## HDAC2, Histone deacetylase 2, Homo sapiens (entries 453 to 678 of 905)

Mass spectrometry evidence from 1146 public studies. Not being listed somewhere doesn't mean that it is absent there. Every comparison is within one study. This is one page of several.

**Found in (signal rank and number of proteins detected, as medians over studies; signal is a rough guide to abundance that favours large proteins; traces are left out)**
  prostate cancer organoids; rank 2100 of 7100 (1 study)
  NCI-H1650 cells; rank 1500 of 3300 (1 study)
  LN-18 cells; rank 1200 of 2300 (1 study)
  mobilized peripheral blood CD34+ cells; rank 2300 of 8300 (1 study)
  internal thoracic artery endothelial cells; rank 1400 of 3000 (1 study)
  MFM223 and MDA-MB-231 cells; rank 2100 of 6900 (1 study)
  cerebellum; rank 1600 of 3700 (4 studies, 1300 to 2000)
  dental pulp stem cells; rank 1700 of 4400 (1 study)
  CD3+ T cells; rank 1400 of 3100 (1 study)
  anterior lens capsule; rank 1900 of 5500 (1 study)
  skin; rank 1700 of 4200 (6 studies, 930 to 2600)
  skin fibroblasts; rank 1700 of 4400 (7 studies, 1300 to 4500)
  JHOC-5 cells; rank 2100 of 6900 (2 studies, 1100 to 3200)
  bone marrow mesenchymal stem cells; rank 2200 of 7100 (1 study)
  coronary artery endothelial cells; rank 1600 of 3900 (4 studies, 1100 to 2600)
  C-33 A cells; rank 950 of 1400 (1 study)
  brain; rank 1800 of 4900 (4 studies, 1700 to 2300)
  SKM-1 cells; rank 2000 of 6000 (1 study)
  leukemic stem/progenitor cells; rank 2300 of 7800 (1 study)
  A549 cells (Homo sapiens with Severe acute respiratory syndrome coronavirus 2); rank 1700 of 4100 (4 studies, 1000 to 1800)
  colorectal cancer organoids; rank 2100 of 6200 (3 studies, 1600 to 2500)
  memory T cells; rank 1900 of 5500 (1 study)
  HFFF-TERT fibroblasts (Homo sapiens with human cytomegalovirus); rank 2000 of 5800 (1 study)
  HEK293A cells; rank 1700 of 4400 (1 study)
  monocyte-derived macrophages; rank 2000 of 5700 (7 studies, 1500 to 3100)
  SK-MEL-28 cells; rank 2200 of 7000 (2 studies, 2000 to 2400)
  colorectal tumor; rank 2000 of 6100 (3 studies, 810 to 4900)
  CHME3 cells; rank 1600 of 3800 (1 study)
  pancreatic neuroendocrine neoplasm; rank 2200 of 7000 (1 study)
  T cells; rank 1600 of 3900 (6 studies, 630 to 2200)
  peripheral blood mononuclear cells; rank 2100 of 6100 (4 studies, 1700 to 2300)
  NCI-H292 cells; rank 1200 of 2000 (1 study)
  Huh7 cells (Homo sapiens with Dengue virus); rank 1100 of 1800 (1 study)
  neutrophils; rank 1400 of 2800 (4 studies, 1000 to 1900)
  astrocytes (Homo sapiens with Human immunodeficiency virus 1 with Severe acute respiratory syndrome coronavirus 2); rank 2000 of 5600 (1 study)
  breast; rank 2100 of 5900 (3 studies, 1500 to 2500)
  A-498 cells; rank 2000 of 5300 (2 studies, 1000 to 2900)
  synovial fibroblasts; rank 2100 of 6000 (1 study)
  KM12SM cells; rank 2200 of 6700 (1 study)
  lung; rank 2000 of 5300 (6 studies, 1100 to 3600)
  ovary; rank 1600 of 3600 (2 studies, 1200 to 2000)
  hTERT RPE-1 cells; rank 2400 of 7800 (2 studies, 2200 to 2600)
  lung tumor; rank 1800 of 4100 (4 studies, 890 to 2500)
  C3A cells; rank 1600 of 3400 (1 study)
  stratum corneum; rank 1600 of 3500 (1 study)
  naive T cells; rank 2000 of 5400 (1 study)
  iPSC-derived midbrain dopaminergic neurons; rank 2300 of 6800 (2 studies, 830 to 3700)
  Huh7 cells (Homo sapiens with MERS coronavirus); rank 2300 of 6900 (1 study)
  endometrium; rank 1700 of 4000 (1 study)
  AsPC-1 cells; rank 2000 of 5300 (2 studies, 1300 to 2700)
  mesenchymal stem cells; rank 2000 of 5100 (4 studies, 1100 to 2500)
  SiHa cells (Homo sapiens with Human papillomavirus type 16); rank 1700 of 3900 (1 study)
  CD34+ hematopoietic stem/progenitor cells; rank 2300 of 7000 (1 study)
  anus; rank 1400 of 2600 (1 study)
  HPAC cells; rank 1800 of 4300 (2 studies, 1700 to 2000)
  lung microvascular endothelial cells; rank 1900 of 4600 (1 study)
  urothelial tumoroids; rank 1700 of 3800 (1 study)
  HSB-2 cells; rank 1600 of 3300 (1 study)
  brainstem; rank 1800 of 4000 (1 study)
  EBC-1 cells; rank 2400 of 7100 (1 study)
  HFFF2 cells (Homo sapiens with Human betaherpesvirus 5); rank 2300 of 6800 (1 study)
  conventional CD4+ T cells; rank 1500 of 3000 (1 study)
  pheochromocytoma cells; rank 1700 of 3600 (1 study)
  prefrontal cortex; rank 2600 of 8500 (1 study)
  myotubes; rank 2000 of 4800 (1 study)
  KM12 cells; rank 2100 of 5500 (2 studies, 1700 to 2500)
  regulatory T cells; rank 1600 of 3100 (1 study)
  PC-3 cells; rank 2300 of 6400 (9 studies, middle half 1300 to 2300)
  appendix; rank 1300 of 2000 (1 study)
  bone marrow leukemic blasts; rank 1300 of 2200 (1 study)
  PANC-1 and stellate cell co-culture; rank 1300 of 2000 (1 study)
  OCI-Ly1 cells; rank 2600 of 7900 (1 study)
  SNU-423 cells; rank 2300 of 6600 (1 study)
  astrocytes (Homo sapiens with Severe acute respiratory syndrome coronavirus 2); rank 2200 of 5600 (1 study)
  high-grade glioma; rank 1700 of 3500 (2 studies, 950 to 2400)
  Huh7 cells (Homo sapiens with Poliovirus); rank 1200 of 1800 (1 study)
  HepAD38 cells; rank 1900 of 4400 (1 study)
  AGS cells; rank 2100 of 5300 (3 studies, 1900 to 2700)
  CHLA-266 cells; rank 1500 of 2700 (1 study)
  melanoma tumor; rank 1500 of 2700 (1 study)
  hippocampal graft (Homo sapiens with Mus musculus); rank 2600 of 7600 (1 study)
  CD8+ T cells; rank 1500 of 2800 (2 studies, 1300 to 1800)
  SUP-T1 cells; rank 1500 of 2700 (2 studies, 1200 to 1800)
  granulosa cells; rank 1900 of 4000 (4 studies, 1700 to 3000)
  786-O cells; rank 1400 of 2200 (1 study)
  bone marrow mesenchymal stromal cells; rank 2100 of 4800 (2 studies, 2000 to 2100)
  cultured adipocytes; rank 2300 of 6000 (1 study)
  choroid plexus organoids; rank 2400 of 6300 (1 study)
  HPDE cells; rank 1500 of 2500 (1 study)
  foreskin fibroblasts; rank 1600 of 3000 (3 studies, 1400 to 2300)
  KGN cells; rank 1900 of 4100 (3 studies, 1000 to 2300)
  coronary artery smooth muscle cells; rank 1800 of 3700 (2 studies, 1600 to 2000)
  iPSC-derived astrocytes; rank 2500 of 6800 (4 studies, 2100 to 3200)
  SD-1 cells; rank 2300 of 5700 (1 study)
  occipital cortex; rank 1900 of 3800 (1 study)
  A549 cells (Homo sapiens with Influenza B virus); rank 2200 of 5300 (1 study)
  pancreatic cancer cells; rank 2400 of 6300 (3 studies, 1600 to 3000)
  amniotic fluid cells; rank 1600 of 2700 (1 study)
  CD4+CCR6+ T cells; rank 2100 of 5000 (1 study)
  MDA-MB-231-LM2 cells; rank 2300 of 5600 (1 study)
  monocytes; rank 1800 of 3400 (2 studies, 1600 to 1900)
  KM12C cells; rank 2500 of 6800 (1 study)
  thyroid; rank 1400 of 2200 (1 study)
  epidermis of skin equivalent; rank 1900 of 3700 (1 study)
  HK-2 cells; rank 2100 of 4600 (2 studies, 1300 to 2900)
  SUIT-2 cells; rank 1600 of 2500 (1 study)
  glioblastoma cells; rank 2600 of 6800 (4 studies, 180 to 4300)
  MUTZ-3 cells; rank 2000 of 4200 (1 study)
  CD8+ CAR-T cells; rank 2500 of 6400 (1 study)
  urinary bladder; rank 2100 of 4600 (1 study)
  myoblasts; rank 1600 of 2700 (2 studies, 1400 to 1900)
  BT12 cells; rank 1500 of 2400 (1 study)
  RERF-LC-KJ cells; rank 1800 of 3300 (1 study)
  osteoblasts; rank 2700 of 7100 (1 study)
  pericytes; rank 2600 of 6500 (1 study)
  EA.hy926 cells; rank 2800 of 7900 (2 studies, 1200 to 4400)
  proximal tubular epithelial cells; rank 2600 of 6400 (1 study)
  VL-17A cells; rank 2500 of 6100 (1 study)
  RKO cells; rank 2500 of 5900 (7 studies, 880 to 3600)
  pancreas; rank 1600 of 2600 (3 studies, 1600 to 2400)
  paraganglioma; rank 1900 of 3500 (1 study)
  heart; rank 2100 of 4200 (1 study)
  urothelial tumor cells; rank 2000 of 3700 (1 study)
  olfactory neuroepithelial cells; rank 1800 of 2900 (1 study)
  liver spheroids; rank 2500 of 5900 (1 study)
  HFF-1 cells; rank 2300 of 4700 (4 studies, 1000 to 2900)
  ChiPS4 cells; rank 2100 of 3900 (1 study)
  JJN-3 cells; rank 3100 of 8400 (1 study)
  OKF6/TERT1 cells; rank 2100 of 4100 (1 study)
  3D bone model; rank 1900 of 3300 (1 study)
  cytotrophoblast progenitor cells; rank 1800 of 2900 (1 study)
  glioblastoma tumor; rank 1900 of 3100 (1 study)
  hepatocyte-like cells; rank 1900 of 3300 (1 study)
  NCI-H929 cells; rank 3100 of 8500 (1 study)
  dermal fibroblasts; rank 2600 of 5800 (7 studies, 1100 to 3100)
  liver metastasis; rank 2900 of 7000 (1 study)
  MEL202 R625G-DEG cells; rank 3000 of 7900 (1 study)
  THP-1 cells (Homo sapiens with Mycobacterium marinum); rank 1900 of 3100 (1 study)
  HFFF2 cells; rank 2800 of 6700 (1 study)
  synovial membrane; rank 2800 of 7000 (1 study)
  HUVEC-CS cells; rank 2600 of 5900 (1 study)
  parietal cortex; rank 2100 of 3700 (1 study)
  exocrine pancreas parenchyma; rank 1700 of 2500 (1 study)
  myoblasts (Homo sapiens with Zika virus); rank 2000 of 3300 (1 study)
  BxPC-3 cells; rank 2000 of 3300 (3 studies, 1200 to 2000)
  SW480 and SW620 cells; rank 2100 of 3700 (1 study)
  hepatic progenitor cells; rank 2000 of 3400 (1 study)
  bone marrow plasma cells; rank 2400 of 4900 (2 studies, 2400 to 2500)
  monocytes (Homo sapiens with Zika virus); rank 1900 of 2800 (1 study)
  intestine; rank 1800 of 2600 (1 study)
  colon; rank 2600 of 5600 (2 studies, 2400 to 2900)
  HFF-1 cells (Homo sapiens with Monkeypox virus); rank 1900 of 3000 (1 study)
  chronic lymphocytic leukemia cells; rank 2200 of 3800 (3 studies, 2100 to 2500)
  cultured breast cell line; rank 2900 of 6900 (1 study)
  cartilage chondrocytes; rank 2000 of 3100 (1 study)
  pericytes (Homo sapiens with Human immunodeficiency virus 1 with Severe acute respiratory syndrome coronavirus 2); rank 2800 of 6500 (1 study)
  frontal cortex; rank 2300 of 4100 (3 studies, 1800 to 2500)
  KM12L4a cells; rank 2700 of 5600 (1 study)
  tonsil; rank 2200 of 3600 (2 studies, 1100 to 3200)
  cerebral cortex; rank 2700 of 5500 (4 studies, 2000 to 3200)
  IGROV1 cells; rank 2600 of 5200 (1 study)
  ABC-1 cells; rank 2100 of 3300 (1 study)
  head and neck squamous cell carcinoma tumor; rank 3500 of 9200 (1 study)
  temporal cortex; rank 2500 of 4800 (2 studies, 2100 to 3000)
  cervical squamous cell carcinoma cells; rank 2900 of 6300 (1 study)
  LM2 cells; rank 3100 of 7400 (1 study)
  ovarian carcinoma; rank 2400 of 4400 (1 study)
  pericytes (Homo sapiens with Severe acute respiratory syndrome coronavirus 2); rank 3000 of 6500 (1 study)
  right atrium; rank 2700 of 5200 (2 studies, 2200 to 3100)
  pancreatic cancer cell lines; rank 2200 of 3500 (1 study)
  NIH:OVCAR-3 cells; rank 2600 of 4900 (1 study)
  ES-2 cells; rank 2600 of 4800 (1 study)
  HFF cells infected with parasites (Toxoplasma gondii with Homo sapiens); rank 2400 of 4000 (1 study)
  cardiac fibroblasts; rank 2100 of 3200 (2 studies, 1700 to 2600)
  skeletal muscle myotubes; rank 2200 of 3300 (1 study)
  liver sinusoidal endothelial cells; rank 3100 of 6800 (1 study)
  liver; rank 2600 of 4800 (11 studies, middle half 2000 to 3200)
  UPMD2 cells; rank 2200 of 3200 (1 study)
  activated CD4+ T cells; rank 2300 of 3400 (1 study)
  blood neutrophils; rank 2500 of 4200 (4 studies, 1300 to 3000)
  melanoma; rank 3300 of 7300 (3 studies, 1400 to 4900)
  pleura; rank 2900 of 5500 (1 study)
  SNU-387 cells; rank 3100 of 6300 (2 studies, 2900 to 3400)
  enteroids; rank 3100 of 6300 (1 study)
  colon organoids; rank 3500 of 7500 (1 study)
  skin organoid epidermis; rank 3400 of 7100 (1 study)
  intermediate monocytes; rank 2600 of 4100 (1 study)
  temporal lobe; rank 2500 of 3800 (1 study)
  bronchial epithelial cells; rank 2800 of 4600 (2 studies, 2300 to 3400)
  Burkitt lymphoma tumor; rank 2900 of 4900 (1 study)
  esophagus; rank 3200 of 5900 (2 studies, 3200 to 3300)
  blastocyst; rank 3200 of 5800 (1 study)
  OVSAHO cells; rank 3000 of 5000 (1 study)
  skeletal muscle; rank 2800 of 4400 (4 studies, 2000 to 3500)
  patient-derived tumoroids; rank 3500 of 6600 (1 study)
  colon mucosa; rank 3000 of 4900 (1 study)
  heart left ventricle; rank 3600 of 6800 (2 studies, 3500 to 3600)
  left ventricle; rank 3400 of 6200 (3 studies, 1300 to 4600)
  interventricular septum; rank 3200 of 5400 (1 study)
  pelvis bone marrow; rank 3300 of 5500 (1 study)
  KURAMOCHI cells; rank 3200 of 5100 (1 study)
  microglia; rank 3800 of 7200 (1 study)
  placenta barrier model; rank 3700 of 7000 (1 study)
  bronchial epithelial cells (Homo sapiens with Severe acute respiratory syndrome coronavirus 2); rank 3300 of 5400 (1 study)
  left atrium; rank 3400 of 5300 (1 study)
  pelvis; rank 3400 of 5400 (1 study)
  perirhinal cortex; rank 3200 of 4900 (1 study)
  bronchial epithelial cells (Homo sapiens with Severe acute respiratory syndrome-related coronavirus); rank 3500 of 5400 (1 study)
  brain microvascular endothelial cells; rank 3500 of 5300 (3 studies, 1300 to 4300)
  CaOV3 cells; rank 3500 of 5000 (1 study)
  hepatic stellate cells; rank 4000 of 6400 (1 study)
  intestinal organoid monolayers (Homo sapiens with microbial community); rank 4000 of 6300 (1 study)
  vertebra; rank 3900 of 5700 (1 study)
  jejunal enteroids; rank 4300 of 6700 (1 study)
  kidney tubulointerstitium; rank 4400 of 6800 (1 study)
  pancreatic islets; rank 4500 of 6900 (1 study)
  exocrine pancreas; rank 4400 of 6700 (1 study)

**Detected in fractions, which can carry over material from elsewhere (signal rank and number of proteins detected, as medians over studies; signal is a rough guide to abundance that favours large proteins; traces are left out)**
  HEK293F cells, nucleus; rank 110 of 5100 (1 study)
  KBM-7 cells, chromatin; rank 180 of 3200 (1 study)
  Huh7 cells, nucleus; rank 210 of 4200 (1 study)
  fetal cortex cerebroids, insoluble extracellular matrix fraction; rank 180 of 2500 (1 study)
  HEK293 cells, chromatin; rank 290 of 4500 (1 study)
  BEAS-2B cells, nucleus; rank 280 of 3600 (1 study)
  REH cells, nucleus; rank 190 of 1400 (1 study)
  MDA-MB-231 cells, nucleus; rank 400 of 4600 (1 study)
  kidney organoids, extracellular matrix; rank 360 of 3500 (1 study)